GPN3 GPN-loop GTPase 3 in Homo sapiens [Q9UHW5]

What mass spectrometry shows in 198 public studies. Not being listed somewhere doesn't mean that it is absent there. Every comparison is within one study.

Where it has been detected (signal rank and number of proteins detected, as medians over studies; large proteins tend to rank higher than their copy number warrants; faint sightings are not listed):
- IMR-90 cells — no. 2600 of 7500 (1 study)
- iPSC-derived cardiomyocytes — no. 2500 of 6500 (3 studies, 2100 to 6300)
- SK-N-BE(2)-C cells — no. 2300 of 4700 (1 study)
- QBI-293 cells — no. 3000 of 7000 (1 study)
- pluripotent stem cells — no. 2700 of 5600 (1 study)
- blastocyst — no. 2800 of 5800 (1 study)
- iPSC-derived astrocytes — no. 3200 of 6800 (2 studies, 1900 to 4500)
- 1321N1 cells — no. 4100 of 11000 (1 study)
- HEK293 Flp-In cells — no. 3700 of 8400 (1 study)
- Ramos cells — no. 2700 of 4500 (1 study)
- HCT116 cells — no. 3400 of 7200 (9 studies, middle half 2900 to 3900)
- iPSC-derived dopaminergic neurons — no. 3800 of 8800 (1 study)
- trophectoderm-like cells — no. 3800 of 8600 (1 study)
- T cells — no. 2700 of 4400 (1 study)
- Jurkat cells — no. 3600 of 7300 (6 studies, 1900 to 5500)
- pancreatic stellate cells — no. 2700 of 4200 (1 study)
- 2-cell embryo — no. 3300 of 6100 (1 study)
- NT2-D1 cells — no. 3100 of 5000 (1 study)
- HEK293T cells — no. 3700 of 7300 (14 studies, middle half 3200 to 4500)
- Flp-In 293 cells — no. 3800 of 7700 (1 study)
- A2780 cells — no. 3800 of 7300 (1 study)
- cancer cell lines — no. 3600 of 6600 (1 study)
- AC16 cells — no. 3500 of 6500 (2 studies)
- MD55A3 cells — no. 3900 of 7700 (1 study)
- SW480 cells — no. 4000 of 7700 (4 studies, 2700 to 5200)
- HEK293 cells — no. 4100 of 7700 (15 studies, middle half 3200 to 4800)
- embryonic stem cells — no. 4000 of 7100 (2 studies, 3200 to 4700)
- MEG-01 cells — no. 4100 of 7400 (1 study)
- HMC3 cells — no. 4300 of 8200 (1 study)
- K029A cells — no. 3700 of 6300 (1 study)
- HMy2.C1R cells — no. 4200 of 7700 (1 study)
- iPSC-derived midbrain progenitor cells — no. 3900 of 6700 (1 study)
- cancer-associated fibroblasts — no. 3800 of 6400 (1 study)
- K562 cells — no. 4100 of 7500 (10 studies, middle half 3900 to 4900)
- Huh7 cells — no. 4800 of 9800 (3 studies, 4500 to 5100)
- T-ALL cells — no. 4200 of 7500 (1 study)
- OPM-2 cells — no. 4400 of 8100 (1 study)
- HAP1 cells — no. 4100 of 7100 (7 studies, 2900 to 4900)
- A549 cells — no. 4400 of 8000 (4 studies, 3400 to 5200)
- MelJuSo cells — no. 4000 of 6700 (1 study)
- A673 cells — no. 3900 of 6300 (1 study)
- prostate cancer cells — no. 4500 of 8400 (2 studies, 4300 to 4800)
- iPS cells — no. 4300 of 7100 (2 studies, 2900 to 5600)
- A549 cells (Homo sapiens with Simian adenovirus Y25 with Severe acute respiratory syndrome coronavirus 2) — no. 4100 of 6400 (1 study)
- LNCaP cells — no. 4800 of 8800 (1 study)
- SH-SY5Y cells — no. 4300 of 7000 (7 studies, 3400 to 4700)
- LM2 cells — no. 4400 of 7100 (1 study)
- MCF7 cells — no. 4500 of 7300 (3 studies, 4200 to 4700)
- SW620 cells — no. 4300 of 6800 (3 studies, 980 to 4600)
- lymphoma cell lines — no. 5000 of 9100 (1 study)
- H1299 cells — no. 4500 of 7500 (2 studies, 4400 to 4700)
- induced pluripotent stem cells — no. 4600 of 7900 (7 studies, 3500 to 5900)
- LP-1 cells — no. 4700 of 8100 (1 study)
- LS1034 cells — no. 4700 of 7900 (1 study)
- U-87 MG cells — no. 4700 of 7900 (2 studies, 4600 to 4800)
- U1 cells (Homo sapiens with Human immunodeficiency virus 1) — no. 4300 of 6400 (1 study)
- BE(2)-C cells — no. 4600 of 7400 (1 study)
- NCI-H292 cells — no. 4100 of 6000 (1 study)
- A431 cells — no. 4200 of 6200 (2 studies, 3000 to 5400)
- T-REx-293 cells — no. 5200 of 8900 (1 study)
- articular chondrocytes — no. 4700 of 7200 (1 study)
- A375 cells — no. 4600 of 7100 (4 studies, 3800 to 5600)
- NALM-6 cells — no. 5000 of 8100 (1 study)
- umbilical vein endothelial cells — no. 4500 of 6500 (1 study)
- MEL202 R625G-DEG cells — no. 4900 of 7900 (1 study)
- MIA PaCa-2 cells — no. 4900 of 7800 (2 studies, 4700 to 5100)
- EBC-1 cells — no. 4700 of 7100 (1 study)
- iPSC-derived macrophages — no. 5300 of 9100 (1 study)
- HT-1080 cells — no. 5100 of 8200 (1 study)
- RKO cells — no. 4800 of 7300 (2 studies, 4600 to 5000)
- MDA-MB-231 cells — no. 5500 of 9300 (5 studies, 4000 to 6200)
- HUVEC — no. 5000 of 7900 (2 studies, 4400 to 5700)
- VCaP cells — no. 4800 of 7100 (1 study)
- jejunal enteroids — no. 4700 of 6700 (1 study)
- glioma stem cells — no. 5200 of 8500 (2 studies, 3800 to 6700)
- mobilized peripheral blood CD34+ cells — no. 5200 of 8300 (1 study)
- SK-MEL-28 cells — no. 5900 of 11000 (1 study)
- KM12C cells — no. 4700 of 6800 (1 study)
- PC-3 cells — no. 5000 of 7600 (3 studies, 4300 to 5100)
- SNU-C5 cells (Homo sapiens with Escherichia coli) — no. 5500 of 9100 (1 study)
- SaOS-2 cells — no. 4800 of 7000 (1 study)
- DLD-1 cells — no. 5500 of 8900 (3 studies, 3800 to 5900)
- HepG2 cells — no. 5200 of 8200 (4 studies, 4900 to 5600)
- SNU-C5 cells — no. 5200 of 8000 (1 study)
- fibroblasts — no. 5100 of 7600 (1 study)
- U937 cells — no. 5100 of 7300 (1 study)
- SW1463 cells — no. 5700 of 8600 (1 study)
- PANC-1 cells — no. 5600 of 8200 (2 studies, 5200 to 6000)
- U2OS cells — no. 5500 of 8000 (3 studies, 4400 to 5500)
- LS180 cells — no. 6400 of 11000 (1 study)
- HaCaT cells — no. 5900 of 9000 (2 studies, 5900 to 6000)
- embryoid bodies — no. 6200 of 9500 (1 study)
- HT-29 cells — no. 6100 of 9100 (3 studies, 5000 to 6100)
- lentoid bodies — no. 6000 of 8700 (1 study)
- MDA-MB-468 cells — no. 7400 of 11000 (1 study)

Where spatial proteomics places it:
- cytosol — U2OS cells, NCI-H2009 cells, HEK293 cells

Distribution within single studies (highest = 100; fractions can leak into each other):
- LCC2 cells 100, HCC1569 cells 88, HCC1954 cells 66, SK-BR-3 cells 66, down to MCF7 cells 55
- HLE cells 100, HLF cells 78, Hep3B cells 63, PH5CH hepatocytes 59, down to SNU-387 cells 26
- HLE cells 100, HLF cells 77, Hep3B cells 63, PH5CH-LTm cells 60, down to SNU-387 cells 25
- fractions of neural stem cells: cytosol 100, whole 94, nucleus 45
- fractions of MDA-MB-231 cells: large extracellular vesicles 100, small extracellular vesicles 59, motile vesicles 11, blebbisomes 8

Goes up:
- thalidomide-degrader-resistant vs parental [human A1847 ovarian cancer cells]: 3x (n=4)
- SARS-CoV-2 infection (24 h) vs mock [human Calu-3 cells]: 1.4x (n=3)
- BRG1 knockout after 8 months vs early time point [human HCT116 colorectal cancer cells]: 1.5x (n=2)
- ATP5MG-tFT expression vs no fusion protein [human HEK293 Flp-In T-REx cells]: quantified only in ATP5MG-tFT (n=4)
- iPSC 201B7 vs parental dermal fibroblasts [human induced pluripotent stem cells 201B7 vs human dermal fibroblasts HDF1388 in culture]: 2x (n=3)
- 48 h after enzymatic dissociation vs undissociated monolayer [human induced pluripotent stem cell-derived retinal pigment epithelium monolayers]: 1.4x (n=3)

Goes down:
- 1% O2 vs 20% O2 for 7 days [primary human coronary artery endothelial cells cultured for 7 days]: quantified only in 20% O2 (n=5)
- doxycycline-induced EWSR1-FLI1 knockdown vs untreated [human EW-22 Ewing sarcoma cells with doxycycline-inducible EWSR1-FLI1 shRNA]: 2.2x (n=3)
- doxycycline-induced EWSR1-FLI1 knockdown vs untreated [human EW-7 Ewing sarcoma cells with doxycycline-inducible EWSR1-FLI1 shRNA]: 1.5x (n=3)
- 40 µM berberine vs DMSO control [human HCT116 colon cancer cells]: quantified only in control (n=3, technical repeats)
- hypoxia (1% O2, 1 week) vs normoxia (21% O2) [human HEK293 wild-type cells]: 1.5x (n=3)
- narciclasine (24 h) vs DMSO [human HMC3 microglial cells]: 2.4x (n=3)
- Torin2 (24 h) vs DMSO [human HMC3 microglial cells]: 1.9x (n=3)
- PHD2 and GSTP1 double knockout vs control [human HT29 colorectal cancer cells]: 1.9x (n=3)
- induced hepatocytes vs iPSCs, both control [induced hepatocytes differentiated from human iPSCs in culture vs human induced pluripotent stem cells]: quantified only in iPSC control (n=5)
- Ngn2-induced neurons (18 days) vs hiPSCs [human hiPSC-derived Ngn2-induced neurons vs human hiPSCs]: 2.5x (n=2)
- day 4 vs day 0 of neuronal differentiation [H9 human embryonic stem cells differentiating into induced neurons by NGN2 induction]: 1.3x (n=2)
- day 6 vs day 0 of neuronal differentiation [H9 human embryonic stem cells differentiating into induced neurons by NGN2 induction]: 1.5x (n=2)
- day 8 vs day 0 of neuronal differentiation [H9 human embryonic stem cells differentiating into induced neurons by NGN2 induction]: 1.5x (n=2)
- day 10 vs day 0 of neuronal differentiation [H9 human embryonic stem cells differentiating into induced neurons by NGN2 induction]: 1.4x (n=2)
- day 12 vs day 0 of neuronal differentiation [H9 human embryonic stem cells differentiating into induced neurons by NGN2 induction]: 1.5x (n=2)
- day 7 of neuronal induction vs undifferentiated iPSCs [human iPSC-derived cells carrying doxycycline-inducible NGN2, cultured feeder-free]: 3.8x (n=3)
- day 14 of neuronal induction vs undifferentiated iPSCs [human iPSC-derived cells carrying doxycycline-inducible NGN2, cultured feeder-free]: 3.5x (n=3)
- day 60 vs day 5 of maturation, wild type [human iPSC-derived cardiomyocytes]: quantified only in WT day 5 (n=3)
- day 17 of differentiation vs day 0 [human induced pluripotent stem cells differentiated into keratinocytes in culture]: 2.4x (n=5)
- day 7 of neuronal differentiation vs undifferentiated iPSCs [human KOLF2.1J iPSCs differentiated into neurons in culture]: 2.7x (n=5)
- day 10 of neuronal differentiation vs undifferentiated iPSCs [human KOLF2.1J iPSCs differentiated into neurons in culture]: 1.9x (n=5)
- day 14 of neuronal differentiation vs undifferentiated iPSCs [human KOLF2.1J iPSCs differentiated into neurons in culture]: 3x (n=5)
- day 21 of neuronal differentiation vs undifferentiated iPSCs [human KOLF2.1J iPSCs differentiated into neurons in culture]: 2.3x (n=5)
- day 28 of neuronal differentiation vs undifferentiated iPSCs [human KOLF2.1J iPSCs differentiated into neurons in culture]: 4.2x (n=5)
- day 4 of differentiation vs day 0 iPSCs [human Ff-I01 iPSCs differentiated into hepatocyte-like cells in 2D culture]: 2.5x (n=2)
- day 7 of differentiation vs day 0 iPSCs [human Ff-I01 iPSCs differentiated into hepatocyte-like cells in 2D culture]: 2.4x (n=3)
- day 9 of differentiation vs day 0 iPSCs [human Ff-I01 iPSCs differentiated into hepatocyte-like cells in 2D culture]: 2.3x (n=3)
- day 11 of differentiation vs day 0 iPSCs [human Ff-I01 iPSCs differentiated into hepatocyte-like cells in 2D culture]: 3x (n=3); this study has 3 more such comparisons
- 10 nM R1881 vs ethanol vehicle [human LNCaP cells grown in charcoal-stripped serum medium]: 1.7x (n=3)
- A-83-01 vs no inhibitor, both with TGFb [human LX2 hepatic stellate cells]: 1.6x (n=3)
- palbociclib (7 days) vs DMSO, in serum-containing medium [human MDA-MB-231 breast cancer cells]: 1.9x (n=2)
- palbociclib (7 days) vs DMSO, serum-free medium for the last 24 h [human MDA-MB-231 breast cancer cells]: 1.5x (n=3)
- radioresistant vs parental (radiosensitive) [human MDA-MB-231 triple-negative breast cancer cells]: 1.9x (n=3)
- doxycycline-induced EWSR1-FLI1 knockdown vs untreated [human MHH-ES-1 Ewing sarcoma cells with doxycycline-inducible EWSR1-FLI1 shRNA]: 1.6x (n=3)
- RMC-7977 (168 h) vs DMSO [human PANC-1 pancreatic cancer cells]: 1.7x (n=3)
- 500 nM brequinar (7 days) vs DMSO [human PaTu-8902 pancreatic cancer cells]: 1.7x (n=3)
- 5 uM brequinar (7 days) vs DMSO [human PaTu-8902 pancreatic cancer cells]: 1.7x (n=3)
- doxycycline-induced EWSR1-FLI1 knockdown vs untreated [human RD-ES Ewing sarcoma cells with doxycycline-inducible EWSR1-FLI1 shRNA]: 2.2x (n=3)
- day 3 vs day 0 of neuronal induction, 2D culture [human ReNcell neural stem cells differentiated into neurons]: 1.5x (n=2)
- day 8 vs day 0 of neuronal induction, 2D culture [human ReNcell neural stem cells differentiated into neurons]: 1.7x (n=2)
- day 18 vs day 0 of neuronal induction, 2D culture [human ReNcell neural stem cells differentiated into neurons]: 1.8x (n=2)
- differentiated vs undifferentiated, wild type [human SH-SY5Y neuroblastoma cells]: 2.3x (n=3)
- retinoic acid in 10% FBS for 6 days vs undifferentiated [human SH-SY5Y neuroblastoma cells]: 1.9x (n=3)
- retinoic acid then retinoic acid plus TPA in 10% FBS for 6 days vs undifferentiated [human SH-SY5Y neuroblastoma cells]: 1.8x (n=3)
- retinoic acid in 3% FBS for 6 days vs undifferentiated [human SH-SY5Y neuroblastoma cells]: 1.6x (n=3)
- CDS2 knockout vs control sgRNA [human SK-MEL-2 melanoma cells]: 1.6x (n=4)
- hypoxia vs normoxia, both at pH 7.4 [human SW1222 colorectal cancer cells]: 1.8x (n=3)
- hypoxia vs normoxia, both at pH 6.4 [human SW1222 colorectal cancer cells]: 1.8x (n=3)
- acidic pH 6.4 vs pH 7.4, both in hypoxia [human SW1222 colorectal cancer cells]: 1.6x (n=3)
- MVA infection (12 h) vs mock-infected (12 h) [PMA-differentiated human THP-1 macrophages]: 1.4x (n=2)
- temozolomide for 6 days vs untreated [human U251 glioblastoma cells under continuous temozolomide treatment]: 2.5x (n=5)
- TBXT-inhibiting DARPin D4 vs control DARPin E3_5, both with non-targeting sgRNA [human UM-Chor1 chordoma cells expressing Cas9]: 1.5x (n=3)

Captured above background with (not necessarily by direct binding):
- FLAG-POLR3B wild type pull-down vs empty FLAG vector, both with riluzole [anti-FLAG pull-downs from human HEK293 cells transfected with FLAG-tagged constructs]: quantified only in WT riluzole (n=3)
- FLAG-POLR3B R103H pull-down vs empty FLAG vector, both with riluzole [anti-FLAG pull-downs from human HEK293 cells transfected with FLAG-tagged constructs]: quantified only in R103H riluzole (n=3)
- FLAG-USP19 pull-down vs FLAG-MXRA8 pull-down [anti-FLAG pull-downs from human HEK293T cells]: 2.2x (n=4)
- wild-type envelope pull-down vs control pull-down [anti-FLAG pull-downs from human Huh7 cells expressing FLAG-tagged dengue virus envelope protein]: 11x (n=3)
- E273T envelope pull-down vs control pull-down [anti-FLAG pull-downs from human Huh7 cells expressing FLAG-tagged dengue virus envelope protein]: 11x (n=3)
- anti-BCOR pull-down vs rabbit IgG, DMSO-treated cells [RIME pull-downs from human OCI-Ly7 lymphoma cells]: quantified only in BCOR DMSO (n=4)

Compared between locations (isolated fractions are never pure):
- nucleus vs cytosol, resting cells [Homo sapiens CD4+ T cells]: 2.7x lower (n=3)
- membrane/organelle fraction vs cytosol, resting cells [Homo sapiens CD4+ T cells]: 2.3x lower (n=3)
- nuclear fraction vs cytoplasmic fraction [Homo sapiens HEK293F cells]: quantified only in cytoplasm input (n=4)
- HepG2 cells vs PH5CH hepatocytes [Homo sapiens]: 1.6x lower (n=3)
- hiPS cells vs HEK293 cells, both carrying inducible KRAB-dCas9 [Homo sapiens]: 4.2x lower (n=3)
- MoVes vs small EVs [extracellular vesicles from human MDA-MB-231 breast cancer cells]: 4.9x lower (n=3)
- nucleus vs whole cell input [human neural stem cells]: 2x lower (n=4)
- nucleus vs cytosol [human neural stem cells]: 2.2x lower (n=4)